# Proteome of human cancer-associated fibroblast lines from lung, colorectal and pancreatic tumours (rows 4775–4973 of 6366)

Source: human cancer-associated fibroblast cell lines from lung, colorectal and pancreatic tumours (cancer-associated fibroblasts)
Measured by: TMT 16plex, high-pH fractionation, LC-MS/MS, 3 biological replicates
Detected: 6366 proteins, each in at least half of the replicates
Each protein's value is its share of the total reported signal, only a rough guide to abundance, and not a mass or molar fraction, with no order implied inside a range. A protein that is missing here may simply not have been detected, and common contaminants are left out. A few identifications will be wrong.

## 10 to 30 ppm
{"Symbol": "ACTR8", "Protein name": "Actin-related protein 8"}
{"Symbol": "AFTPH", "Protein name": "Aftiphilin"}
{"Symbol": "AGPAT1", "Protein name": "1-acyl-sn-glycerol-3-phosphate acyltransferase alpha"}
{"Symbol": "ARAP3", "Protein name": "Arf-GAP with Rho-GAP domain, ANK repeat and PH domain-containing protein 3"}
{"Symbol": "ARID3A", "Protein name": "AT-rich interactive domain-containing protein 3A"}
{"Symbol": "ARMC1", "Protein name": "Armadillo repeat-containing protein 1"}
{"Symbol": "BLOC1S4", "Protein name": "Biogenesis of lysosome-related organelles complex 1 subunit 4"}
{"Symbol": "BNIP3L", "Protein name": "BCL2/adenovirus E1B 19 kDa protein-interacting protein 3-like"}
{"Symbol": "BRD8", "Protein name": "Bromodomain-containing protein 8"}
{"Symbol": "BTBD2", "Protein name": "BTB/POZ domain-containing protein 2"}
{"Symbol": "BUB1B", "Protein name": "Mitotic checkpoint serine/threonine-protein kinase BUB1 beta"}
{"Symbol": "C11orf98", "Protein name": "Uncharacterized protein C11orf98"}
{"Symbol": "C19orf25", "Protein name": "UPF0449 protein C19orf25"}
{"Symbol": "CAB39L", "Protein name": "Calcium-binding protein 39-like"}
{"Symbol": "CAMSAP1", "Protein name": "Calmodulin-regulated spectrin-associated protein 1"}
{"Symbol": "CAMSAP2", "Protein name": "Calmodulin-regulated spectrin-associated protein 2"}
{"Symbol": "CARD6", "Protein name": "Caspase recruitment domain-containing protein 6"}
{"Symbol": "CCDC134", "Protein name": "Coiled-coil domain-containing protein 134"}
{"Symbol": "CCNL1", "Protein name": "Cyclin-L1"}
{"Symbol": "CCNT1", "Protein name": "Cyclin-T1"}
{"Symbol": "CDR2L", "Protein name": "Cerebellar degeneration-related protein 2-like"}
{"Symbol": "CENPB", "Protein name": "Major centromere autoantigen B"}
{"Symbol": "CEP41", "Protein name": "Centrosomal protein of 41 kDa"}
{"Symbol": "CEP44", "Protein name": "Centrosomal protein of 44 kDa"}
{"Symbol": "CFAP298", "Protein name": "Cilia- and flagella-associated protein 298"}
{"Symbol": "CFDP1", "Protein name": "Craniofacial development protein 1"}
{"Symbol": "CHD9", "Protein name": "Chromodomain-helicase-DNA-binding protein 9"}
{"Symbol": "CHLSN", "Protein name": "Protein cholesin"}
{"Symbol": "CHN1", "Protein name": "N-chimaerin"}
{"Symbol": "CHST12", "Protein name": "Carbohydrate sulfotransferase 12"}
{"Symbol": "CLIC3", "Protein name": "Chloride intracellular channel protein 3"}
{"Symbol": "CMTM6", "Protein name": "CKLF-like MARVEL transmembrane domain-containing protein 6"}
{"Symbol": "COA6", "Protein name": "Cytochrome c oxidase assembly factor 6 homolog"}
{"Symbol": "COQ5", "Protein name": "2-methoxy-6-polyprenyl-1,4-benzoquinol methylase, mitochondrial"}
{"Symbol": "CSNK1D", "Protein name": "Casein kinase I isoform delta"}
{"Symbol": "CWF19L2", "Protein name": "CWF19-like protein 2"}
{"Symbol": "CXXC1", "Protein name": "CXXC-type zinc finger protein 1"}
{"Symbol": "DCAF6", "Protein name": "DDB1- and CUL4-associated factor 6"}
{"Symbol": "DCAKD", "Protein name": "Dephospho-CoA kinase domain-containing protein"}
{"Symbol": "DCLK1", "Protein name": "Serine/threonine-protein kinase DCLK1"}
{"Symbol": "DESI2", "Protein name": "Deubiquitinase DESI2"}
{"Symbol": "DHX32", "Protein name": "Putative pre-mRNA-splicing factor ATP-dependent RNA helicase DHX32"}
{"Symbol": "DNAJB5", "Protein name": "DnaJ homolog subfamily B member 5"}
{"Symbol": "DNAJC19", "Protein name": "Mitochondrial import inner membrane translocase subunit TIM14"}
{"Symbol": "DNM1", "Protein name": "Dynamin-1"}
{"Symbol": "DSCC1", "Protein name": "Sister chromatid cohesion protein DCC1"}
{"Symbol": "DSN1", "Protein name": "Kinetochore-associated protein DSN1 homolog"}
{"Symbol": "DUSP11", "Protein name": "RNA/RNP complex-1-interacting phosphatase"}
{"Symbol": "DYRK1A", "Protein name": "Dual specificity tyrosine-phosphorylation-regulated kinase 1A"}
{"Symbol": "ECM1", "Protein name": "Extracellular matrix protein 1"}
{"Symbol": "EIF4EBP1", "Protein name": "Eukaryotic translation initiation factor 4E-binding protein 1"}
{"Symbol": "ELOVL5", "Protein name": "Very long chain fatty acid elongase 5"}
{"Symbol": "ELP4", "Protein name": "Elongator complex protein 4"}
{"Symbol": "EPDR1", "Protein name": "Mammalian ependymin-related protein 1"}
{"Symbol": "EPM2AIP1", "Protein name": "EPM2A-interacting protein 1"}
{"Symbol": "ERCC1", "Protein name": "DNA excision repair protein ERCC-1"}
{"Symbol": "ETNK1", "Protein name": "Ethanolamine kinase 1"}
{"Symbol": "FAIM", "Protein name": "Fas apoptotic inhibitory molecule 1"}
{"Symbol": "FRMD6", "Protein name": "FERM domain-containing protein 6"}
{"Symbol": "FSAF1", "Protein name": "40S small subunit processome assembly factor 1"}
{"Symbol": "GABARAP", "Protein name": "Gamma-aminobutyric acid receptor-associated protein"}
{"Symbol": "GALNT10", "Protein name": "Polypeptide N-acetylgalactosaminyltransferase 10"}
{"Symbol": "GINS1", "Protein name": "DNA replication complex GINS protein PSF1"}
{"Symbol": "GPATCH1", "Protein name": "G patch domain-containing protein 1"}
{"Symbol": "GRAMD1B", "Protein name": "Protein Aster-B"}
{"Symbol": "GTF2H3", "Protein name": "General transcription factor IIH subunit 3"}
{"Symbol": "HDDC3", "Protein name": "Guanosine-3',5'-bis(diphosphate) 3'-pyrophosphohydrolase MESH1"}
{"Symbol": "HEATR5A", "Protein name": "HEAT repeat-containing protein 5A"}
{"Symbol": "HPS3", "Protein name": "BLOC-2 complex member HPS3"}
{"Symbol": "IFT25", "Protein name": "Intraflagellar transport protein 25 homolog"}
{"Symbol": "IKBKB", "Protein name": "Inhibitor of nuclear factor kappa-B kinase subunit beta"}
{"Symbol": "KBTBD2", "Protein name": "Kelch repeat and BTB domain-containing protein 2"}
{"Symbol": "KLHDC4", "Protein name": "Kelch domain-containing protein 4"}
{"Symbol": "KLHL12", "Protein name": "Kelch-like protein 12"}
{"Symbol": "KMT2A", "Protein name": "Histone-lysine N-methyltransferase 2A"}
{"Symbol": "LARP1B", "Protein name": "La-related protein 1B"}
{"Symbol": "LPCAT3", "Protein name": "Lysophospholipid acyltransferase 5"}
{"Symbol": "LRRC1", "Protein name": "Leucine-rich repeat-containing protein 1"}
{"Symbol": "LYRM1", "Protein name": "LYR motif-containing protein 1"}
{"Symbol": "MACO1", "Protein name": "Macoilin"}
{"Symbol": "MAEA", "Protein name": "E3 ubiquitin-protein transferase MAEA"}
{"Symbol": "MAN2C1", "Protein name": "Alpha-mannosidase 2C1"}
{"Symbol": "MAP1LC3A", "Protein name": "Microtubule-associated protein 1 light chain 3 alpha"}
{"Symbol": "MAP3K4", "Protein name": "Mitogen-activated protein kinase kinase kinase 4"}
{"Symbol": "MAP7", "Protein name": "Ensconsin"}
{"Symbol": "MAPKAPK3", "Protein name": "MAP kinase-activated protein kinase 3"}
{"Symbol": "MCAT", "Protein name": "Malonyl-CoA-acyl carrier protein transacylase, mitochondrial"}
{"Symbol": "METTL1", "Protein name": "tRNA (guanine-N(7)-)-methyltransferase"}
{"Symbol": "MIS18A", "Protein name": "Protein Mis18-alpha"}
{"Symbol": "MLF2", "Protein name": "Myeloid leukemia factor 2"}
{"Symbol": "MOCOS", "Protein name": "Molybdenum cofactor sulfurase"}
{"Symbol": "MPHOSPH8", "Protein name": "M-phase phosphoprotein 8"}
{"Symbol": "MRM1", "Protein name": "rRNA methyltransferase 1, mitochondrial"}
{"Symbol": "MRPL52", "Protein name": "Large ribosomal subunit protein mL52"}
{"Symbol": "MT-ND4", "Protein name": "NADH-ubiquinone oxidoreductase chain 4"}
{"Symbol": "MTO1", "Protein name": "5-taurinomethyluridine-[tRNA] synthase subunit MTO1, mitochondrial"}
{"Symbol": "MUL1", "Protein name": "Mitochondrial ubiquitin ligase activator of NFKB 1"}
{"Symbol": "MYBL2", "Protein name": "Myb-related protein B"}
{"Symbol": "NAA15", "Protein name": "N-alpha-acetyltransferase 15, NatA auxiliary subunit"}
{"Symbol": "NAA38", "Protein name": "N-alpha-acetyltransferase 38, NatC auxiliary subunit"}
{"Symbol": "NANP", "Protein name": "N-acylneuraminate-9-phosphatase"}
{"Symbol": "NDUFB3", "Protein name": "NADH dehydrogenase [ubiquinone] 1 beta subcomplex subunit 3"}
{"Symbol": "NKIRAS2", "Protein name": "NF-kappa-B inhibitor-interacting Ras-like protein 2"}
{"Symbol": "NME1", "Protein name": "Nucleoside diphosphate kinase A"}
{"Symbol": "NMRAL1", "Protein name": "NmrA-like family domain-containing protein 1"}
{"Symbol": "NOL3", "Protein name": "Nucleolar protein 3"}
{"Symbol": "NONO", "Protein name": "Non-POU domain-containing octamer-binding protein"}
{"Symbol": "NOP10", "Protein name": "H/ACA ribonucleoprotein complex subunit 3"}
{"Symbol": "NOPCHAP1", "Protein name": "NOP protein chaperone 1"}
{"Symbol": "NOTCH3", "Protein name": "Neurogenic locus notch homolog protein 3"}
{"Symbol": "NSMCE1", "Protein name": "Non-structural maintenance of chromosomes element 1 homolog"}
{"Symbol": "NTAN1", "Protein name": "Protein N-terminal asparagine amidohydrolase"}
{"Symbol": "NUP42", "Protein name": "Nucleoporin NUP42"}
{"Symbol": "OMA1", "Protein name": "Metalloendopeptidase OMA1, mitochondrial"}
{"Symbol": "PANK2", "Protein name": "Pantothenate kinase 2, mitochondrial"}
{"Symbol": "PARG", "Protein name": "Poly(ADP-ribose) glycohydrolase"}
{"Symbol": "PCGF2", "Protein name": "Polycomb group RING finger protein 2"}
{"Symbol": "PCYT2", "Protein name": "Ethanolamine-phosphate cytidylyltransferase"}
{"Symbol": "PDSS2", "Protein name": "All trans-polyprenyl-diphosphate synthase PDSS2"}
{"Symbol": "PEDS1", "Protein name": "Plasmanylethanolamine desaturase 1"}
{"Symbol": "PHKG2", "Protein name": "Phosphorylase b kinase gamma catalytic chain, liver/testis isoform"}
{"Symbol": "PIK3R1", "Protein name": "Phosphatidylinositol 3-kinase regulatory subunit alpha"}
{"Symbol": "PKP4", "Protein name": "Plakophilin-4"}
{"Symbol": "PLPP3", "Protein name": "Phospholipid phosphatase 3"}
{"Symbol": "PNISR", "Protein name": "Arginine/serine-rich protein PNISR"}
{"Symbol": "POLR2F", "Protein name": "DNA-directed RNA polymerases I, II, and III subunit RPABC2"}
{"Symbol": "POLR3F", "Protein name": "DNA-directed RNA polymerase III subunit RPC6"}
{"Symbol": "POTEKP", "Protein name": "Putative beta-actin-like protein 3"}
{"Symbol": "PPP3CC", "Protein name": "Serine/threonine-protein phosphatase 2B catalytic subunit gamma isoform"}
{"Symbol": "PPP4R2", "Protein name": "Serine/threonine-protein phosphatase 4 regulatory subunit 2"}
{"Symbol": "PRKCE", "Protein name": "Protein kinase C epsilon type"}
{"Symbol": "PROSER2", "Protein name": "Proline and serine-rich protein 2"}
{"Symbol": "PTGFRN", "Protein name": "Prostaglandin F2 receptor negative regulator"}
{"Symbol": "PYGO2", "Protein name": "Pygopus homolog 2"}
{"Symbol": "RAC2", "Protein name": "Ras-related C3 botulinum toxin substrate 2"}
{"Symbol": "RAI1", "Protein name": "Retinoic acid-induced protein 1"}
{"Symbol": "RBPJ", "Protein name": "Recombining binding protein suppressor of hairless"}
{"Symbol": "RGS20", "Protein name": "Regulator of G-protein signaling 20"}
{"Symbol": "RPF1", "Protein name": "Ribosome production factor 1"}
{"Symbol": "RSPRY1", "Protein name": "RING finger and SPRY domain-containing protein 1"}
{"Symbol": "RTL8B", "Protein name": "Retrotransposon Gag-like protein 8B"}
{"Symbol": "RTN4IP1", "Protein name": "NAD(P)H oxidoreductase RTN4IP1, mitochondrial"}
{"Symbol": "RXRB", "Protein name": "Retinoic acid receptor RXR-beta"}
{"Symbol": "SDC1", "Protein name": "Syndecan-1"}
{"Symbol": "SEPTIN6", "Protein name": "Septin-6"}
{"Symbol": "SLC25A19", "Protein name": "Mitochondrial thiamine pyrophosphate carrier"}
{"Symbol": "SLC44A1", "Protein name": "Choline transporter-like protein 1"}
{"Symbol": "SLC6A6", "Protein name": "Sodium- and chloride-dependent taurine transporter"}
{"Symbol": "SNX15", "Protein name": "Sorting nexin-15"}
{"Symbol": "SOWAHC", "Protein name": "Ankyrin repeat domain-containing protein SOWAHC"}
{"Symbol": "SPG11", "Protein name": "Spatacsin"}
{"Symbol": "SPIRE1", "Protein name": "Protein spire homolog 1"}
{"Symbol": "STRA6", "Protein name": "Receptor for retinol uptake STRA6"}
{"Symbol": "SURF1", "Protein name": "Surfeit locus protein 1"}
{"Symbol": "TBC1D10B", "Protein name": "TBC1 domain family member 10B"}
{"Symbol": "TBC1D17", "Protein name": "TBC1 domain family member 17"}
{"Symbol": "TFAP2B", "Protein name": "Transcription factor AP-2-beta"}
{"Symbol": "TIMM10B", "Protein name": "Mitochondrial import inner membrane translocase subunit Tim10 B"}
{"Symbol": "TIMM21", "Protein name": "Mitochondrial import inner membrane translocase subunit Tim21"}
{"Symbol": "TLE3", "Protein name": "Transducin-like enhancer protein 3"}
{"Symbol": "TLK1", "Protein name": "Serine/threonine-protein kinase tousled-like 1"}
{"Symbol": "TMEM128", "Protein name": "Transmembrane protein 128"}
{"Symbol": "TMUB1", "Protein name": "Transmembrane and ubiquitin-like domain-containing protein 1"}
{"Symbol": "TOMM40L", "Protein name": "Mitochondrial import receptor subunit TOM40B"}
{"Symbol": "TOMM5", "Protein name": "Mitochondrial import receptor subunit TOM5 homolog"}
{"Symbol": "TOMM6", "Protein name": "Mitochondrial import receptor subunit TOM6 homolog"}
{"Symbol": "TPD52L1", "Protein name": "Tumor protein D53"}
{"Symbol": "TRAF4", "Protein name": "TNF receptor-associated factor 4"}
{"Symbol": "TRIM24", "Protein name": "Transcription intermediary factor 1-alpha"}
{"Symbol": "TSC22D1", "Protein name": "TSC22 domain family protein 1"}
{"Symbol": "TSEN15", "Protein name": "tRNA-splicing endonuclease subunit Sen15"}
{"Symbol": "TTC17", "Protein name": "Tetratricopeptide repeat protein 17"}
{"Symbol": "TTC9C", "Protein name": "Tetratricopeptide repeat protein 9C"}
{"Symbol": "TTI1", "Protein name": "TELO2-interacting protein 1 homolog"}
{"Symbol": "TUBGCP5", "Protein name": "Gamma-tubulin complex component 5"}
{"Symbol": "TXNDC15", "Protein name": "Thioredoxin domain-containing protein 15"}
{"Symbol": "UBAC2", "Protein name": "Ubiquitin-associated domain-containing protein 2"}
{"Symbol": "UBE2G2", "Protein name": "Ubiquitin-conjugating enzyme E2 G2"}
{"Symbol": "ULK3", "Protein name": "Serine/threonine-protein kinase ULK3"}
{"Symbol": "UMAD1", "Protein name": "UBAP1-MVB12-associated (UMA)-domain containing protein 1"}
{"Symbol": "URGCP", "Protein name": "Up-regulator of cell proliferation"}
{"Symbol": "UTP23", "Protein name": "rRNA-processing protein UTP23 homolog"}
{"Symbol": "UVRAG", "Protein name": "UV radiation resistance-associated gene protein"}
{"Symbol": "UXT", "Protein name": "Protein UXT"}
{"Symbol": "VAMP3", "Protein name": "Vesicle-associated membrane protein 3"}
{"Symbol": "VARS2", "Protein name": "Valine--tRNA ligase, mitochondrial"}
{"Symbol": "VPS72", "Protein name": "Vacuolar protein sorting-associated protein 72 homolog"}
{"Symbol": "VRK2", "Protein name": "Serine/threonine-protein kinase VRK2"}
{"Symbol": "WDR45B", "Protein name": "WD repeat domain phosphoinositide-interacting protein 3"}
{"Symbol": "WDR47", "Protein name": "WD repeat-containing protein 47"}
{"Symbol": "WDR55", "Protein name": "WD repeat-containing protein 55"}
{"Symbol": "WDR74", "Protein name": "WD repeat-containing protein 74"}
{"Symbol": "WDR91", "Protein name": "WD repeat-containing protein 91"}
{"Symbol": "WIPF1", "Protein name": "WAS/WASL-interacting protein family member 1"}
{"Symbol": "YIPF6", "Protein name": "Protein YIPF6"}
{"Symbol": "ZBTB7A", "Protein name": "Zinc finger and BTB domain-containing protein 7A"}
{"Symbol": "ZCCHC7", "Protein name": "Zinc finger CCHC domain-containing protein 7"}
{"Symbol": "ZDHHC13", "Protein name": "Palmitoyltransferase ZDHHC13"}
{"Symbol": "ZDHHC5", "Protein name": "Palmitoyltransferase ZDHHC5"}